== Homo sapiens BPGM Bisphosphoglycerate mutase (entries 1 to 282 of 564) ==

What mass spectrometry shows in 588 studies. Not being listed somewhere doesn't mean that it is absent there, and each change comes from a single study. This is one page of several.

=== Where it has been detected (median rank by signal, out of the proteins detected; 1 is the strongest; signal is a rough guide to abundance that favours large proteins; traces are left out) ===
2-cell embryo [#46 of 6100 (1 study)]
germinal vesicle oocytes [#54 of 6000 (1 study)]
red blood cells [#22 of 490 (9 studies, middle half 21 to 29)]
blastocyst [#85 of 5800 (1 study)]
reticulocytes [#39 of 1200 (1 study)]
bone marrow reticulocytes [#64 of 1700 (1 study)]
lens [#55 of 880 (2 studies, 29 to 81)]
blood [#63 of 950 (3 studies, 46 to 110)]
thrombus [#96 of 1800 (2 studies, 79 to 110)]
skull bone marrow [#170 of 4300 (1 study)]
oocytes [#170 of 1900 (1 study)]
skull [#270 of 4200 (2 studies, 220 to 310)]
pelvis [#310 of 5400 (1 study)]
seminal vesicle [#200 of 1800 (1 study)]
anterior lens capsule [#370 of 5500 (1 study)]
intervertebral disc [#190 of 1400 (1 study)]
drain fluid [#200 of 1500 (1 study)]
intervertebral disc (Homo sapiens with Mycobacterium tuberculosis) [#200 of 1400 (1 study)]
cerebral arteries [#110 of 430 (1 study)]
bile [#250 of 2000 (2 studies, 240 to 270)]
placenta [#220 of 1600 (3 studies, 210 to 510)]
vertebra [#430 of 5700 (1 study)]
mural thrombus [#240 of 1700 (1 study)]
vertebra bone marrow [#510 of 5400 (1 study)]
pelvis bone marrow [#510 of 5500 (1 study)]
subcutaneous adipose tissue [#390 of 3100 (4 studies, 290 to 490)]
medulloblastoma tumor [#650 of 8300 (1 study)]
brain capillary [#150 of 390 (1 study)]
placental villi [#450 of 3200 (1 study)]
abdominal aorta [#200 of 600 (1 study)]
brain organoids (Homo sapiens with Oropouche virus) [#580 of 5200 (1 study)]
wound fluid [#230 of 750 (1 study)]
placental villi (Homo sapiens with Zika virus) [#470 of 3200 (1 study)]
meninges [#440 of 2800 (2 studies, 380 to 500)]
surgical drain fluid [#360 of 1700 (1 study)]
sonicate fluid [#440 of 1900 (2 studies, 140 to 740)]
temporal artery [#670 of 4200 (1 study)]
blood outgrowth endothelial cells [#1000 of 8300 (1 study)]
breast [#780 of 5000 (2 studies, 420 to 1100)]
EA.hy926 cells [#1000 of 7900 (2 studies, 840 to 1200)]
cerebral thrombus [#270 of 530 (1 study)]
skeletal muscle fibers [#570 of 2400 (3 studies, 350 to 830)]
blood plasma [#280 of 580 (8 studies, middle half 250 to 380)]
lymph node perfusate [#460 of 1500 (1 study)]
lung [#690 of 3400 (7 studies, 460 to 2900)]
gingival crevicular fluid (Homo sapiens with microbial community) [#600 of 2500 (1 study)]
visceral adipose tissue [#570 of 1900 (2 studies, 280 to 860)]
blood serum [#280 of 450 (2 studies, 250 to 310)]
medulloblastoma [#1200 of 7700 (2 studies, 620 to 1700)]
Hs 578T cells [#990 of 5500 (1 study)]
lung endothelial cells [#1300 of 8500 (1 study)]
bronchial epithelial cells (Homo sapiens with Severe acute respiratory syndrome coronavirus 2) [#1000 of 5400 (1 study)]
infected red blood cells (Plasmodium falciparum with Homo sapiens) [#620 of 1900 (1 study)]
occipital artery [#940 of 4200 (1 study)]
aortic valve [#900 of 3800 (1 study)]
bronchial epithelial cells (Homo sapiens with Severe acute respiratory syndrome-related coronavirus) [#1100 of 5400 (1 study)]
sural nerve [#450 of 920 (1 study)]
dermal interstitial fluid [#330 of 480 (1 study)]
bronchial epithelial cells [#1100 of 5500 (1 study)]
type 2 skeletal muscle fibers [#680 of 1900 (1 study)]
uterine fluid [#770 of 2400 (1 study)]
aortic endothelial cells [#1500 of 8600 (1 study)]
adrenal medulla [#840 of 2400 (1 study)]
soleus muscle [#1200 of 4700 (2 studies)]
chorionic villi [#500 of 770 (1 study)]
outer annulus fibrosus [#700 of 1500 (1 study)]
coronary artery endothelial cells [#1300 of 4800 (2 studies, 1000 to 1500)]
iPSC-derived astrocytes (Homo sapiens with JC polyomavirus) [#1600 of 7600 (1 study)]
adrenal gland [#1500 of 6300 (3 studies, 640 to 2400)]
brainstem [#1200 of 4000 (1 study)]
metastatic tumor [#850 of 2100 (1 study)]
aqueous humor [#530 of 780 (1 study)]
glioblastoma cells [#1600 of 6800 (4 studies, 1000 to 3300)]
aortic smooth muscle cells [#1400 of 5300 (1 study)]
left atrium [#1400 of 5300 (1 study)]
cardiac fibroblasts [#1100 of 3200 (2 studies, 990 to 1200)]
lung tumor [#1500 of 5700 (4 studies, 1200 to 2900)]
gingival crevicular fluid [#590 of 880 (1 study)]
BT40 cells [#1400 of 4600 (1 study)]
oral squamous cell carcinoma [#1400 of 4600 (1 study)]
saliva [#680 of 1100 (2 studies, 530 to 820)]
skeletal muscle [#940 of 2200 (15 studies, middle half 820 to 1300)]
brain endothelial cells [#1900 of 8500 (1 study)]
LGG275 astrocytoma cells [#1500 of 5300 (1 study)]
thyroid [#910 of 1900 (3 studies, 300 to 1000)]
synovial membrane [#1700 of 7000 (1 study)]
myoblasts (Homo sapiens with Zika virus) [#1200 of 3300 (1 study)]
cartilage chondrocytes [#1200 of 3100 (1 study)]
CA1 region of hippocampus [#1500 of 5300 (1 study)]
iPSC-derived midbrain dopaminergic neurons [#1800 of 6800 (2 studies, 1200 to 2300)]
myoblasts [#1200 of 3400 (1 study)]
kidney endothelial cells [#2000 of 8500 (1 study)]
choroid plexus organoids [#1700 of 6300 (1 study)]
urinary bladder [#1500 of 4600 (1 study)]
head and neck squamous cell carcinoma tumor [#2100 of 9200 (1 study)]
neuroepithelial stem cells [#1200 of 3200 (1 study)]
hTERT-BJ-5ta fibroblasts [#1100 of 2300 (1 study)]
MelJuSo cells [#1800 of 6700 (1 study)]
tumor interstitial fluid [#1000 of 2200 (1 study)]
K029A cells [#1800 of 6600 (1 study)]
right atrium [#1600 of 5200 (2 studies, 1600 to 1700)]
amniotic fluid [#950 of 1700 (2 studies, 720 to 1200)]
CD4+ CAR-T cells [#1600 of 5100 (1 study)]
brain [#1600 of 5100 (3 studies, 1400 to 2200)]
nasal secretions [#860 of 1400 (1 study)]
type 1 skeletal muscle fibers [#1000 of 1900 (1 study)]
rectal cancer [#1500 of 4000 (1 study)]
imBMEP-A cells [#1400 of 3500 (1 study)]
synovial fibroblasts [#1800 of 6000 (1 study)]
bone marrow mesenchymal stromal cells [#1600 of 4800 (2 studies, 1400 to 1900)]
bronchoalveolar lavage fluid [#1000 of 1900 (4 studies, 380 to 1800)]
DKFZ-BT40 cells [#1800 of 5600 (1 study)]
skin [#1400 of 3600 (8 studies, middle half 1000 to 2300)]
prostate tumor xenograft [#930 of 1500 (1 study)]
sperm [#1500 of 4000 (5 studies, 1100 to 2700)]
urothelial tumor cells [#1500 of 3700 (1 study)]
cardiac endothelial cells [#2200 of 8400 (1 study)]
melanoma [#2100 of 7300 (3 studies, 2100 to 3500)]
decidua [#1100 of 1900 (1 study)]
skin fibroblasts [#1900 of 5700 (3 studies, 1800 to 3000)]
pancreatic stellate cells [#900 of 1300 (1 study)]
carotid artery [#1200 of 2200 (1 study)]
meningioma [#1200 of 2100 (1 study)]
carotid atherosclerotic plaque [#1700 of 4400 (1 study)]
luminal progenitor cells [#1900 of 5800 (1 study)]
blood neutrophils [#1600 of 4000 (3 studies, 1200 to 2300)]
liver endothelial cells [#2400 of 8400 (1 study)]
medulla oblongata [#1400 of 2900 (1 study)]
iPSC-derived neurons [#2200 of 6900 (5 studies, 1400 to 3700)]
fibroblasts (Homo sapiens with Murine respirovirus) [#2300 of 7300 (1 study)]
lymphoma cell lines [#2500 of 9100 (1 study)]
entorhinal cortex [#1900 of 4800 (1 study)]
neurons [#2000 of 5800 (1 study)]
thyroid gland [#1700 of 4100 (2 studies, 1400 to 2100)]
white matter [#1600 of 3600 (3 studies, 1400 to 3000)]
hippocampus [#1800 of 4200 (3 studies, 1500 to 2000)]
telencephalic organoids [#2100 of 5900 (1 study)]
frontal cortex [#1800 of 4100 (3 studies, 1400 to 1800)]
WI-38 cells [#1400 of 2500 (1 study)]
dermal fibroblasts [#2200 of 6100 (4 studies, 1100 to 4000)]
thoracic aorta [#2300 of 6800 (1 study)]
iPSC-derived astrocytes [#2300 of 6900 (2 studies, 1200 to 3400)]
cerebellum [#1700 of 3700 (4 studies, 1400 to 2100)]
BeWo b30 cells [#1800 of 4000 (1 study)]
articular chondrocytes [#2400 of 7200 (1 study)]
prefrontal cortex [#2000 of 5100 (2 studies, 900 to 3100)]
perirhinal cortex [#2000 of 4900 (1 study)]
olfactory mucosa [#1600 of 3300 (1 study)]
high-grade glioma [#1900 of 4600 (1 study)]
tear fluid [#1500 of 2900 (2 studies, 760 to 2300)]
anus [#1500 of 2600 (1 study)]
Purkinje cells [#1700 of 3400 (1 study)]
premotor cortex [#1800 of 3700 (1 study)]
double-positive cells [#2200 of 5800 (1 study)]
coronary artery smooth muscle cells [#1700 of 3600 (2 studies, 1600 to 1900)]
HUVEC [#2300 of 6500 (5 studies, 1400 to 3100)]
liver [#2100 of 5000 (12 studies, middle half 1900 to 2400)]
cultured adipocytes [#2300 of 6000 (1 study)]
liver metastasis [#2400 of 7000 (1 study)]
OPM-2 cells [#2600 of 8100 (1 study)]
differentiated neurons [#1700 of 3200 (1 study)]
granulosa cells [#2200 of 5700 (1 study)]
astrocytes [#2000 of 4800 (2 studies, 1900 to 2100)]
kidney [#1700 of 3200 (5 studies, 780 to 2700)]
peripheral blood mononuclear cells [#2200 of 5700 (2 studies, 2100 to 2300)]
BT-20 cells [#2300 of 6000 (2 studies, 1200 to 3400)]
prostate [#2000 of 4700 (2 studies, 1700 to 2300)]
muscle-tendon tissue [#1600 of 3000 (1 study)]
myocardium [#1600 of 2800 (1 study)]
paraganglioma [#1800 of 3500 (1 study)]
BJ-5ta cells [#2400 of 6400 (1 study)]
bone marrow plasma cells [#2100 of 4900 (2 studies, 2100 to 2200)]
jejunal mucosa [#2500 of 6400 (1 study)]
endothelial colony forming cells [#2800 of 8300 (1 study)]
colorectal adenoma [#2400 of 6300 (2 studies, 2400 to 2500)]
left ventricle [#2300 of 5600 (4 studies, 1800 to 2800)]
colorectal tumor [#2400 of 6100 (3 studies, 2300 to 2900)]
urothelial tumoroids [#1900 of 3800 (1 study)]
cancer cell lines [#2700 of 7300 (1 study)]
keratinocytes [#2100 of 4400 (2 studies, 1500 to 2600)]
iPSC-derived dopaminergic neurons [#3000 of 8800 (1 study)]
bone marrow stromal cells [#1700 of 2800 (2 studies, 620 to 2700)]
osteoblasts [#2700 of 7100 (1 study)]
RPTEC/TERT1 cells [#2000 of 4000 (1 study)]
hippocampal graft (Homo sapiens with Mus musculus) [#2800 of 7600 (1 study)]
epidermis of skin equivalent [#1900 of 3700 (1 study)]
astrocytes (Homo sapiens with Severe acute respiratory syndrome coronavirus 2) [#2400 of 5600 (1 study)]
cerebral organoids [#2700 of 6800 (4 studies, 1700 to 3200)]
kidney cortex [#2500 of 6200 (1 study)]
tonsil [#1500 of 2200 (1 study)]
cortical organoids [#2300 of 4900 (3 studies, 2100 to 3500)]
infrarenal aorta [#1600 of 2300 (1 study)]
iPSC-derived neuronal cells [#2800 of 7600 (1 study)]
Calu-3 cells (Homo sapiens with Severe acute respiratory syndrome coronavirus 2) [#2800 of 7500 (2 studies, 1800 to 3800)]
midbrain organoids [#2600 of 6300 (1 study)]
H460 cells [#2600 of 6500 (1 study)]
kidney tubular epithelial cells [#3100 of 9200 (1 study)]
heart [#1900 of 3200 (2 studies, 1100 to 2600)]
olfactory bulb [#1900 of 3300 (1 study)]
esophagus [#2300 of 4700 (2 studies, 2000 to 2600)]
neutrophils [#2100 of 3900 (2 studies, 1900 to 2300)]
MDA-MB-415 cells [#2100 of 4000 (1 study)]
VL-17A cells [#2600 of 6100 (1 study)]
LP-1 cells [#3000 of 8100 (1 study)]
peripheral blood AML blasts [#2500 of 5500 (1 study)]
platelets [#2000 of 3500 (3 studies, 1200 to 2800)]
Merkel cell carcinoma xenograft tumor (Homo sapiens with Mus musculus) [#3500 of 11000 (1 study)]
dorsolateral prefrontal cortex [#1800 of 2800 (1 study)]
pancreas [#2800 of 6400 (2 studies, 2200 to 3300)]
colon mucosa [#1900 of 3100 (2 studies, 1900 to 2000)]
parietal cortex [#2100 of 3700 (1 study)]
neural stem cells [#3200 of 8400 (2 studies, 2900 to 3500)]
colon submucosa/wall [#1900 of 3000 (1 study)]
foreskin fibroblasts [#3000 of 7200 (1 study)]
endometrium [#2200 of 4000 (1 study)]
mitral valve [#1900 of 3000 (1 study)]
Capan-2 cells [#2500 of 4900 (1 study)]
nasal epithelium ALI culture [#2300 of 4300 (1 study)]
myotubes [#2500 of 4800 (1 study)]
astrocytes (Homo sapiens with Human immunodeficiency virus 1 with Severe acute respiratory syndrome coronavirus 2) [#2700 of 5600 (1 study)]
Huh7 cells [#3500 of 9800 (3 studies, 3200 to 4000)]
umbilical vein endothelial cells [#2700 of 5900 (3 studies, 2100 to 3300)]
patient-derived glioblastoma cells [#2300 of 4100 (1 study)]
nasal epithelium ALI culture (Homo sapiens with Severe acute respiratory syndrome coronavirus 2) [#2400 of 4300 (1 study)]
MDA-MB-468 cells [#3400 of 8800 (2 studies, 2700 to 4000)]
bone marrow mesenchymal stem cells [#2300 of 4000 (1 study)]
skeletal muscle myotubes [#2200 of 3600 (1 study)]
U-87 MG cells [#3200 of 7900 (2 studies, 2400 to 4100)]
leukemic stem/progenitor cells [#3200 of 7800 (1 study)]
MD55A3 cells [#3200 of 7700 (1 study)]
dentate gyrus [#2600 of 4900 (1 study)]
iPSC-derived endothelial cells [#3000 of 6700 (1 study)]
T cells [#2700 of 5300 (2 studies, 2000 to 3300)]
glioma stem cells [#3400 of 8500 (2 studies, 3000 to 3800)]
placenta barrier model [#3100 of 7000 (1 study)]
cerebral cortex [#2800 of 5500 (4 studies, 2200 to 3200)]
fibroblasts (Homo sapiens with human cytomegalovirus) [#3100 of 6600 (1 study)]
ovarian carcinoma [#2500 of 4400 (1 study)]
naive T cells [#2800 of 5400 (1 study)]
valve interstitial cells [#3300 of 7600 (1 study)]
pancreatic tumor [#3400 of 8200 (2 studies, 2500 to 4400)]
mesenchymal stem cells [#3300 of 7500 (1 study)]
colon [#2600 of 4600 (4 studies, 1800 to 3600)]
pleura [#2800 of 5500 (1 study)]
DAOY cells [#3000 of 5900 (2 studies, 2100 to 3800)]
induced neurons [#3400 of 7600 (3 studies, 2600 to 4000)]
testis [#2900 of 5700 (1 study)]
lentoid bodies [#3600 of 8700 (1 study)]
BT-549 cells [#3000 of 5900 (4 studies, 2300 to 4700)]
kidney tubules [#2700 of 5000 (1 study)]
mobilized peripheral blood CD34+ cells [#3600 of 8300 (1 study)]
ovarian tumor [#3400 of 7300 (3 studies, 1500 to 3600)]
HFFF-TERT fibroblasts (Homo sapiens with Human betaherpesvirus 5) [#3500 of 7800 (1 study)]
meibomian gland carcinoma cells [#2400 of 3800 (1 study)]
SK-N-BE(2) cells [#3400 of 7600 (1 study)]
PANC-1 cells [#3500 of 7800 (3 studies, 2900 to 4600)]
interventricular septum [#2900 of 5400 (1 study)]
iPSC-derived cortical neurons [#3000 of 5500 (2 studies, 2700 to 3200)]
nasal mucosa [#2500 of 4000 (1 study)]
LNCaP cells [#3800 of 8800 (1 study)]
induced regulatory T cells [#2400 of 3500 (1 study)]
bone marrow mesenchymal progenitor cells [#2400 of 3500 (1 study)]
kidney tubulointerstitium [#3400 of 6800 (1 study)]
neural progenitor cells [#3300 of 6700 (2 studies, 2200 to 4500)]
breast tumor [#3100 of 5800 (2 studies, 3000 to 3200)]
occipital cortex [#2500 of 3800 (1 study)]
mammary xenograft tumor (Homo sapiens with Mus musculus) [#3700 of 8100 (1 study)]
pancreatic islets [#3500 of 6900 (1 study)]
HFF-1 cells [#3400 of 6500 (2 studies, 2700 to 4000)]
jejunal enterocytes [#3300 of 6200 (1 study)]
skin organoid epidermis [#3500 of 7100 (1 study)]
embryoid bodies [#3600 of 7200 (1 study)]
limbal epithelial stem cells [#2700 of 4100 (1 study)]
brain microvascular endothelial cells [#3000 of 5100 (4 studies, 2600 to 3900)]
GSC456 glioblastoma stem cells [#3600 of 7000 (1 study)]
Flp-In 293 cells [#3700 of 7700 (1 study)]
NCI-H2030 cells [#3200 of 5600 (2 studies, 2800 to 3700)]
iPSC-derived retinal pigment epithelium [#3700 of 7600 (1 study)]
CD4+CCR6+ T cells [#3000 of 5000 (1 study)]
pancreatic stroma [#3200 of 5300 (1 study)]
substantia nigra [#3100 of 5000 (2 studies, 2800 to 3300)]
pancreatic duct-like organoids [#3100 of 5200 (2 studies, 2800 to 3400)]